**PF3D7_1215800 (Radial spoke head protein 9, putative), Plasmodium falciparum**

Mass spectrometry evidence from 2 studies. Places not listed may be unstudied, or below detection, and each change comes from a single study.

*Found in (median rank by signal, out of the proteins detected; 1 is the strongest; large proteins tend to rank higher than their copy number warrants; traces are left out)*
• stage V gametocytes; rank 570 of 2300 (1 study)
• cultured cells; rank 2700 of 4100 (1 study)

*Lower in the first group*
• Plasmodium falciparum parasites in cultured human red blood cells, whole cell lysate | GID2 knockout vs wild type | 4.2x (n=5)
• Plasmodium falciparum IGP2 gametocytes in cultured human red blood cells | DPL deletion vs wild type, day 6 | 3.8x (n=4)
• Plasmodium falciparum IGP2 gametocytes in cultured human red blood cells | DPL deletion vs wild type, day 9 | 8.2x (n=4)
• Plasmodium falciparum IGP2 gametocytes in cultured human red blood cells | DPL deletion vs wild type, day 12 | 9.9x (n=4)